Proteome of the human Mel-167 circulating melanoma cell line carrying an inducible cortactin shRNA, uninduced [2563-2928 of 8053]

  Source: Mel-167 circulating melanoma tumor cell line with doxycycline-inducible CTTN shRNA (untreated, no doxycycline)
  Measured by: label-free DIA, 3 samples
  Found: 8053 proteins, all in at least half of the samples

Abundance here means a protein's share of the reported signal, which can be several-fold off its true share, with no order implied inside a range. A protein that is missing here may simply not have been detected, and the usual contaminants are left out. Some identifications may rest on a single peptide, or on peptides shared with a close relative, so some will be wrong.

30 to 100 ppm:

| symbol | protein name |
| --- | --- |
| ABCB7 | Iron-sulfur clusters transporter ABCB7, mitochondrial |
| ABCD1 | ATP-binding cassette sub-family D member 1 |
| ABRAXAS2 | BRISC complex subunit Abraxas 2 |
| ACO1 | Cytoplasmic aconitate hydratase |
| ACOT8 | Acyl-coenzyme A thioesterase 8 |
| ACSF3 | Malonate--CoA ligase ACSF3, mitochondrial |
| ACTR10 | Actin-related protein 10 |
| ADAM10 | Disintegrin and metalloproteinase domain-containing protein 10 |
| AGFG1 | Arf-GAP domain and FG repeat-containing protein 1 |
| AGO2 | Protein argonaute-2 |
| AHCYL1/AHCYL2 | S-adenosylhomocysteine hydrolase-like protein 1 |
| AKAP9 | A-kinase anchor protein 9 |
| AKT1S1 | Proline-rich AKT1 substrate 1 |
| ALDH4A1 | Delta-1-pyrroline-5-carboxylate dehydrogenase, mitochondrial |
| ANAPC2 | Anaphase-promoting complex subunit 2 |
| ANAPC7 | Anaphase-promoting complex subunit 7 |
| ANKFY1 | Rabankyrin-5 |
| ANKHD1 | Ankyrin repeat and KH domain-containing protein 1 |
| APIP | Methylthioribulose-1-phosphate dehydratase |
| ARHGAP35 | Rho GTPase-activating protein 35 |
| ARHGEF11 | Rho guanine nucleotide exchange factor 11 |
| ARIH1 | E3 ubiquitin-protein ligase ARIH1 |
| ARK2N | Protein ARK2N |
| ARSB | Arylsulfatase B |
| ATRX | Transcriptional regulator ATRX |
| BABAM1 | BRISC and BRCA1-A complex member 1 |
| BBX | HMG box transcription factor BBX |
| BCAS3 | BCAS3 microtubule associated cell migration factor |
| BCL2L13 | Bcl-2-like protein 13 |
| BRCC3 | Lys-63-specific deubiquitinase BRCC36 |
| BRD7 | Bromodomain-containing protein 7 |
| BRD8 | Bromodomain-containing protein 8 |
| BUD13 | BUD13 homolog |
| C11orf54 | Ester hydrolase C11orf54 |
| C8orf33 | UPF0488 protein C8orf33 |
| CAB39 | Calcium-binding protein 39 |
| CADM1 | Cell adhesion molecule 1 |
| CAMSAP2 | Calmodulin-regulated spectrin-associated protein 2 |
| CARMIL1 | F-actin-uncapping protein LRRC16A |
| CCDC9 | Coiled-coil domain-containing protein 9 |
| CCNT1 | Cyclin-T1 |
| CCZ1B/CCZ1 | Vacuolar fusion protein CCZ1 homolog B |
| CDK11B | Cyclin-dependent kinase 11B |
| CDK16 | Cyclin-dependent kinase 16 |
| CDK5RAP1 | Mitochondrial tRNA methylthiotransferase CDK5RAP1 |
| CFDP1 | Craniofacial development protein 1 |
| CGREF1 | Cell growth regulator with EF hand domain protein 1 |
| CHCHD2 | Coiled-coil-helix-coiled-coil-helix domain-containing protein 2 |
| CHD3 | Chromodomain-helicase-DNA-binding protein 3 |
| CHLSN | Protein cholesin |
| CHORDC1 | Cysteine and histidine-rich domain-containing protein 1 |
| CHP1 | Calcineurin B homologous protein 1 |
| CIAO2A | Cytosolic iron-sulfur assembly component 2A |
| CLASP2/CLASP1 | CLIP-associating protein 2 |
| CLK3 | Dual specificity protein kinase CLK3 |
| CMAS | N-acylneuraminate cytidylyltransferase |
| CMC2 | COX assembly mitochondrial protein 2 homolog |
| CMPK2 | UMP-CMP kinase 2, mitochondrial |
| CMTR1 | Cap-specific mRNA (nucleoside-2'-O-)-methyltransferase 1 |
| CNRIP1 | CB1 cannabinoid receptor-interacting protein 1 |
| COG6 | Conserved oligomeric Golgi complex subunit 6 |
| COPS3 | COP9 signalosome complex subunit 3 |
| COQ6 | Ubiquinone biosynthesis monooxygenase COQ6, mitochondrial |
| COX7A2L | Cytochrome c oxidase subunit 7A2-like, mitochondrial |
| CPSF2 | Cleavage and polyadenylation specificity factor subunit 2 |
| CSNK1G2/CSNK1G1/CSNK1G3 | Casein kinase I isoform gamma-2 |
| CSNK2A2 | Casein kinase II subunit alpha' |
| CTBP1 | C-terminal-binding protein 1 |
| CYB5A | Cytochrome b5 |
| DAG1 | Dystroglycan 1 |
| DCAF7 | DDB1- and CUL4-associated factor 7 |
| DCAKD | Dephospho-CoA kinase domain-containing protein |
| DCLK1 | Serine/threonine-protein kinase DCLK1 |
| DCTN2 | Dynactin subunit 2 |
| DCTN5 | Dynactin subunit 5 |
| DDRGK1 | DDRGK domain-containing protein 1 |
| DHRS7 | Dehydrogenase/reductase SDR family member 7 |
| DHX38 | Pre-mRNA-splicing factor ATP-dependent RNA helicase PRP16 |
| DIAPH2 | Protein diaphanous homolog 2 |
| DIRAS1 | GTP-binding protein Di-Ras1 |
| DIS3L2 | DIS3-like exonuclease 2 |
| DNM1 | Dynamin-1 |
| DNMT3A | DNA (cytosine-5)-methyltransferase 3A |
| DPH1 | 2-(3-amino-3-carboxypropyl)histidine synthase subunit 1 |
| DRG2 | Developmentally-regulated GTP-binding protein 2 |
| DYNLRB1 | Dynein light chain roadblock-type 1 |
| EFL1 | Elongation factor-like GTPase 1 |
| EIF2A | Eukaryotic translation initiation factor 2A |
| EIF2B4 | Translation initiation factor eIF2B subunit delta |
| EMC2 | ER membrane protein complex subunit 2 |
| ESS2 | Splicing factor ESS-2 homolog |
| EXOC4 | Exocyst complex component 4 |
| EXOSC1 | Exosome complex component CSL4 |
| FAM162A | Protein FAM162A |
| FAR2 | Fatty acyl-CoA reductase 2 |
| FCF1 | rRNA-processing protein FCF1 homolog |
| FHIP2A | FHF complex subunit HOOK interacting protein 2A |
| FLAD1 | FAD synthase |
| FNDC3B | Fibronectin type III domain-containing protein 3B |
| FRYL | Protein furry homolog-like |
| FSCN1 | Fascin |
| FSTL1 | Follistatin-related protein 1 |
| FUBP3 | Far upstream element-binding protein 3 |
| FXR2 | RNA-binding protein FXR2 |
| GBF1 | Golgi-specific brefeldin A-resistance guanine nucleotide exchange factor 1 |
| GCDH | Glutaryl-CoA dehydrogenase, mitochondrial |
| GDE1 | Glycerophosphodiester phosphodiesterase 1 |
| GK | Glycerol kinase |
| GNL3L | Guanine nucleotide-binding protein-like 3-like protein |
| GNPDA2 | Glucosamine-6-phosphate deaminase 2 |
| GNPNAT1 | Glucosamine 6-phosphate N-acetyltransferase |
| GOLGA3 | Golgin subfamily A member 3 |
| GOLGA4 | Golgin subfamily A member 4 |
| GPAA1 | GPI-anchor transamidase component GPAA1 |
| GPAT4 | Glycerol-3-phosphate acyltransferase 4 |
| GPC1 | Glypican-1 |
| GRWD1 | Glutamate-rich WD repeat-containing protein 1 |
| GSTM2 | Glutathione S-transferase Mu 2 |
| GTF2E1 | General transcription factor IIE subunit 1 |
| GTF2E2 | Transcription initiation factor IIE subunit beta |
| H6PD | GDH/6PGL endoplasmic bifunctional protein |
| HDDC2 | 5'-deoxynucleotidase HDDC2 |
| HEBP1 | Heme-binding protein 1 |
| HLTF | Helicase-like transcription factor |
| HMGCL | Hydroxymethylglutaryl-CoA lyase, mitochondrial |
| HSF1 | Heat shock factor protein 1 |
| HSPA4L/HSPH1 | Heat shock 70 kDa protein 4L |
| ICE1 | Little elongation complex subunit 1 |
| IGBP1 | Immunoglobulin-binding protein 1 |
| INTS1 | Integrator complex subunit 1 |
| IRF2BP1 | Interferon regulatory factor 2-binding protein 1 |
| ISG20L2 | Interferon-stimulated 20 kDa exonuclease-like 2 |
| KDM3B | Lysine-specific demethylase 3B |
| KDM5B | Lysine-specific demethylase 5B |
| KIF23 | Kinesin-like protein KIF23 |
| KNTC1 | Kinetochore-associated protein 1 |
| KPNA1 | Importin subunit alpha-5 |
| KRI1 | Protein KRI1 homolog |
| LARP4 | La-related protein 4 |
| LDLRAP1 | Low density lipoprotein receptor adapter protein 1 |
| LMAN2L | VIP36-like protein |
| LONP2 | Lon protease homolog 2, peroxisomal |
| LPP | Lipoma-preferred partner |
| LRPAP1 | Alpha-2-macroglobulin receptor-associated protein |
| LSM1 | U6 snRNA-associated Sm-like protein LSm1 |
| LTN1 | E3 ubiquitin-protein ligase listerin |
| LTV1 | Protein LTV1 homolog |
| LZTFL1 | Leucine zipper transcription factor-like protein 1 |
| MAN1B1 | Endoplasmic reticulum mannosyl-oligosaccharide 1,2-alpha-mannosidase |
| MAP2 | Microtubule-associated protein 2 |
| MAP3K7 | Mitogen-activated protein kinase kinase kinase 7 |
| MAPRE1 | Microtubule-associated protein RP/EB family member 1 |
| MLH1 | DNA mismatch repair protein Mlh1 |
| MMAB | Corrinoid adenosyltransferase MMAB |
| MMP14 | Matrix metalloproteinase-14 |
| MOB1B/MOB1A | MOB kinase activator 1B |
| MPDU1 | Mannose-P-dolichol utilization defect 1 protein |
| MRI1 | Methylthioribose-1-phosphate isomerase |
| MRM3 | rRNA methyltransferase 3, mitochondrial |
| MRPL22 | Large ribosomal subunit protein uL22m |
| MRPL23 | Large ribosomal subunit protein uL23m |
| MRPL38 | Large ribosomal subunit protein mL38 |
| MRPL53 | Large ribosomal subunit protein mL53 |
| MRPS12 | Small ribosomal subunit protein uS12m |
| MRPS15 | Small ribosomal subunit protein uS15m |
| MRPS18C | Small ribosomal subunit protein bS18m |
| MRPS34 | Small ribosomal subunit protein mS34 |
| MRS2 | Magnesium transporter MRS2 homolog, mitochondrial |
| MSRA | Mitochondrial peptide methionine sulfoxide reductase |
| MUL1 | Mitochondrial ubiquitin ligase activator of NFKB 1 |
| MYO18A | Unconventional myosin-XVIIIa |
| NCOA5 | Nuclear receptor coactivator 5 |
| NDUFA7 | NADH dehydrogenase [ubiquinone] 1 alpha subcomplex subunit 7 |
| NDUFAF5 | Arginine-hydroxylase NDUFAF5, mitochondrial |
| NDUFAF7 | Protein arginine methyltransferase NDUFAF7, mitochondrial |
| NDUFB1 | NADH dehydrogenase [ubiquinone] 1 beta subcomplex subunit 1 |
| NEDD1 | Protein NEDD1 |
| NGDN | Neuroguidin |
| NIF3L1 | NIF3-like protein 1 |
| NIPA1 | Magnesium transporter NIPA1 |
| NKAP | NF-kappa-B-activating protein |
| NLE1 | Notchless protein homolog 1 |
| NOL10 | Nucleolar protein 10 |
| NOL9 | Polynucleotide 5'-hydroxyl-kinase NOL9 |
| NONO | Non-POU domain-containing octamer-binding protein |
| NTMT1 | N-terminal Xaa-Pro-Lys N-methyltransferase 1 |
| NUP35 | Nucleoporin NUP35 |
| OSGEP | tRNA N6-adenosine threonylcarbamoyltransferase |
| PAK1/PAK2 | Serine/threonine-protein kinase PAK 1 |
| PAQR4 | Progestin and adipoQ receptor family member 4 |
| PAXBP1 | PAX3- and PAX7-binding protein 1 |
| PCF11 | Pre-mRNA cleavage complex 2 protein Pcf11 |
| PCM1 | Pericentriolar material 1 protein |
| PCYOX1 | Prenylcysteine oxidase 1 |
| PDE4B/PDE4D | 3',5'-cyclic-AMP phosphodiesterase 4B |
| PDPK1 | 3-phosphoinositide-dependent protein kinase 1 |
| PGP | Glycerol-3-phosphate phosphatase |
| PGRMC2 | Membrane-associated progesterone receptor component 2 |
| PHF6 | PHD finger protein 6 |
| PHIP | PH-interacting protein |
| PHLDA3 | Pleckstrin homology-like domain family A member 3 |
| PI4K2A | Phosphatidylinositol 4-kinase type 2-alpha |
| PIGBOS1 | Protein PIGBOS1 |
| PIGG | GPI ethanolamine phosphate transferase 2, catalytic subunit |
| PIK3CB | Phosphatidylinositol 4,5-bisphosphate 3-kinase catalytic subunit beta isoform |
| PIK3R1 | Phosphatidylinositol 3-kinase regulatory subunit alpha |
| PIP5K1A | Phosphatidylinositol 4-phosphate 5-kinase type-1 alpha |
| PLAT | Tissue-type plasminogen activator |
| PLEKHA3 | Pleckstrin homology domain-containing family A member 3 |
| PLPBP | Pyridoxal phosphate homeostasis protein |
| POGLUT1 | Protein O-glucosyltransferase 1 |
| POGLUT3 | Protein O-glucosyltransferase 3 |
| POLD3 | DNA polymerase delta subunit 3 |
| POLDIP3 | Polymerase delta-interacting protein 3 |
| POSTN | Periostin |
| PPIH | Peptidyl-prolyl cis-trans isomerase H |
| PPP1R14B | Protein phosphatase 1 regulatory subunit 14B |
| PPP1R21 | Protein phosphatase 1 regulatory subunit 21 |
| PPP2R5A | Serine/threonine-protein phosphatase 2A 56 kDa regulatory subunit alpha isoform |
| PPP2R5C | Serine/threonine-protein phosphatase 2A 56 kDa regulatory subunit gamma isoform |
| PPP4R3B | Serine/threonine-protein phosphatase 4 regulatory subunit 3B |
| PPT1 | Palmitoyl-protein thioesterase 1 |
| PPWD1 | Peptidylprolyl isomerase domain and WD repeat-containing protein 1 |
| PRCP | Lysosomal Pro-X carboxypeptidase |
| PRKACA | cAMP-dependent protein kinase catalytic subunit alpha |
| PROS1 | Vitamin K-dependent protein S |
| PRPSAP2 | Phosphoribosyl pyrophosphate synthase-associated protein 2 |
| PRRC1 | Protein PRRC1 |
| PSMA4 | Proteasome subunit alpha type-4 |
| PSMB3 | Proteasome subunit beta type-3 |
| PSMD10 | 26S proteasome non-ATPase regulatory subunit 10 |
| PSME4 | Proteasome activator complex subunit 4 |
| PTAR1 | Protein prenyltransferase alpha subunit repeat-containing protein 1 |
| PTGR1 | Prostaglandin reductase 1 |
| PTK2 | Focal adhesion kinase 1 |
| PTPN14 | Tyrosine-protein phosphatase non-receptor type 14 |
| QTRT2 | Queuine tRNA-ribosyltransferase accessory subunit 2 |
| RAB4A | Ras-related protein Rab-4A |
| RABGAP1 | Rab GTPase-activating protein 1 |
| RABGGTB | Geranylgeranyl transferase type-2 subunit beta |
| RAD23A | UV excision repair protein RAD23 homolog A |
| RAI14 | Ankycorbin |
| RBM12B | RNA-binding protein 12B |
| RBM27 | RNA-binding protein 27 |
| RBM3 | RNA-binding protein 3 |
| RBM34 | RNA-binding protein 34 |
| RBM4B/RBM4 | RNA-binding protein 4B |
| RCCD1 | RCC1 domain-containing protein 1 |
| RDH11 | Retinol dehydrogenase 11 |
| RFT1 | Man(5)GlcNAc(2)-PP-dolichol translocation protein RFT1 |
| RHOG | Rho-related GTP-binding protein RhoG |
| RIOX2 | Ribosomal oxygenase 2 |
| RNF213 | E3 ubiquitin-protein ligase RNF213 |
| RPAP3 | RNA polymerase II-associated protein 3 |
| RPF1 | Ribosome production factor 1 |
| RPL7L1 | Ribosomal protein uL30-like |
| RPP25 | Ribonuclease P protein subunit p25 |
| RPS14 | Small ribosomal subunit protein uS11 |
| RRAGC | Ras-related GTP-binding protein C |
| RRM1 | Ribonucleoside-diphosphate reductase large subunit |
| RRP1 | Ribosomal RNA processing protein 1 homolog A |
| RRP1B | Ribosomal RNA processing protein 1 homolog B |
| RSRC2 | Arginine/serine-rich coiled-coil protein 2 |
| RTF2 | Replication termination factor 2 |
| SASH1 | SAM and SH3 domain-containing protein 1 |
| SBDS | Ribosome maturation protein SBDS |
| SCAF1 | Splicing factor, arginine/serine-rich 19 |
| SCAMP3 | Secretory carrier-associated membrane protein 3 |
| SCD5 | Stearoyl-CoA desaturase 5 |
| SCRIB | Protein scribble homolog |
| SCYL2 | SCY1-like protein 2 |
| SERINC5 | Serine incorporator 5 |
| SIRT2 | NAD-dependent protein deacetylase sirtuin-2 |
| SLAIN2 | SLAIN motif-containing protein 2 |
| SLC25A10 | Mitochondrial dicarboxylate carrier |
| SLC7A1 | High affinity cationic amino acid transporter 1 |
| SLTM | SAFB-like transcription modulator |
| SLU7 | Pre-mRNA-splicing factor SLU7 |
| SMG1 | Serine/threonine-protein kinase SMG1 |
| SMYD5 | Protein-lysine N-trimethyltransferase SMYD5 |
| SNAPIN | SNARE-associated protein Snapin |
| SNF8 | Vacuolar-sorting protein SNF8 |
| SNIP1 | Smad nuclear-interacting protein 1 |
| SNX30 | Sorting nexin-30 |
| SOD1 | Superoxide dismutase [Cu-Zn] |
| SOD2 | Superoxide dismutase [Mn], mitochondrial |
| SPAG7 | Sperm-associated antigen 7 |
| SPATS2L | SPATS2-like protein |
| SPC25 | Kinetochore protein Spc25 |
| SPTLC1 | Serine palmitoyltransferase 1 |
| SRR | Serine racemase |
| SRSF4 | Serine/arginine-rich splicing factor 4 |
| SSH3 | Protein phosphatase Slingshot homolog 3 |
| ST3GAL4 | CMP-N-acetylneuraminate-beta-galactosamide-alpha-2,3-sialyltransferase 4 |
| STAG1 | Cohesin subunit SA-1 |
| STARD3NL | STARD3 N-terminal-like protein |
| STARD7 | StAR-related lipid transfer protein 7, mitochondrial |
| STAT2 | Signal transducer and activator of transcription 2 |
| STRN4 | Striatin-4 |
| SUPT6H | Transcription elongation factor SPT6 |
| SUPV3L1 | ATP-dependent RNA helicase SUPV3L1, mitochondrial |
| SURF1 | Surfeit locus protein 1 |
| SUZ12 | Polycomb protein SUZ12 |
| SWAP70 | Switch-associated protein 70 |
| SYF2 | Pre-mRNA-splicing factor SYF2 |
| SYNE2 | Nesprin-2 |
| TAF9 | Transcription initiation factor TFIID subunit 9 |
| TAOK1/TAOK2 | Serine/threonine-protein kinase TAO1 |
| TAOK3 | Serine/threonine-protein kinase TAO3 |
| TBC1D17 | TBC1 domain family member 17 |
| TBC1D9B | TBC1 domain family member 9B |
| TELO2 | Telomere length regulation protein TEL2 homolog |
| TGFBI | Transforming growth factor-beta-induced protein ig-h3 |
| THUMPD3 | tRNA (guanine(6)-N(2))-methyltransferase THUMP3 |
| THYN1 | Thymocyte nuclear protein 1 |
| TM9SF1 | Transmembrane 9 superfamily member 1 |
| TMED2 | Transmembrane emp24 domain-containing protein 2 |
| TMEM201 | Transmembrane protein 201 |
| TMEM231 | Transmembrane protein 231 |
| TMEM245 | Transmembrane protein 245 |
| TMEM263 | Transmembrane protein 263 |
| TNKS1BP1 | 182 kDa tankyrase-1-binding protein |
| TNPO2 | Transportin-2 |
| TOM1L2 | TOM1-like protein 2 |
| TOR1B | Torsin-1B |
| TRAPPC9 | Trafficking protein particle complex subunit 9 |
| TRIP10 | Cdc42-interacting protein 4 |
| TRMT1 | tRNA (guanine(26)-N(2))-dimethyltransferase |
| TRPV2 | Transient receptor potential cation channel subfamily V member 2 |
| TTC28 | Tetratricopeptide repeat protein 28 |
| TUBB2B | Tubulin beta-2B chain |
| TXNDC15 | Thioredoxin domain-containing protein 15 |
| TXNRD2 | Thioredoxin reductase 2, mitochondrial |
| UBE3C | Ubiquitin-protein ligase E3C |
| UBFD1 | Ubiquitin domain-containing protein UBFD1 |
| UBL7 | Ubiquitin-like protein 7 |
| UBQLN4 | Ubiquilin-4 |
| UBR5 | E3 ubiquitin-protein ligase UBR5 |
| UBTF | Nucleolar transcription factor 1 |
| USP24 | Ubiquitin carboxyl-terminal hydrolase 24 |
| UTP23 | rRNA-processing protein UTP23 homolog |
| UTRN | Utrophin |
| VAC14 | Protein VAC14 homolog |
| VCPIP1 | Deubiquitinating protein VCPIP1 |
| VMA21 | Vacuolar ATPase assembly integral membrane protein VMA21 |
| VPS45 | Vacuolar protein sorting-associated protein 45 |
| VPS52 | Vacuolar protein sorting-associated protein 52 homolog |
| VPS54 | Vacuolar protein sorting-associated protein 54 |
| WARS2 | Tryptophan--tRNA ligase, mitochondrial |
| WDR33 | pre-mRNA 3' end processing protein WDR33 |
| WDR43 | WD repeat-containing protein 43 |
| WDR46 | WD repeat-containing protein 46 |
| WIPI1 | WD repeat domain phosphoinositide-interacting protein 1 |
| XPO7 | Exportin-7 |
| XRN1 | 5'-3' exoribonuclease 1 |
| YLPM1 | YLP motif-containing protein 1 |
| YTHDC1 | YTH domain-containing protein 1 |
| YY1 | Transcriptional repressor protein YY1 |
| ZC3H14 | Zinc finger CCCH domain-containing protein 14 |
| ZC3H7B | Zinc finger CCCH domain-containing protein 7B |
| ZMYM3 | Zinc finger MYM-type protein 3 |
| ZMYM4 | Zinc finger MYM-type protein 4 |
| ZNF148 | Zinc finger protein 148 |
| ZNF622 | Cytoplasmic 60S subunit biogenesis factor ZNF622 |
| ZNF687 | Zinc finger protein 687 |
| ZZEF1 | Zinc finger ZZ-type and EF-hand domain-containing protein 1 |